hslV (ATP-dependent protease subunit HslV) in Proteus mirabilis

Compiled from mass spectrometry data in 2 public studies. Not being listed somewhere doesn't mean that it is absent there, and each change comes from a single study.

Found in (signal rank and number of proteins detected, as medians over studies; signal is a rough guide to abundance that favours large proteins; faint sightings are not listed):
• biofilm (Proteus mirabilis with Escherichia coli with Enterococcus faecalis); #810 of 5700 (1 study)
• biofilm (Proteus mirabilis with Enterococcus faecalis); #770 of 5000 (1 study)
• biofilm (Proteus mirabilis with Escherichia coli); #800 of 5300 (1 study)
• cultured cells; #740 of 1700 (1 study)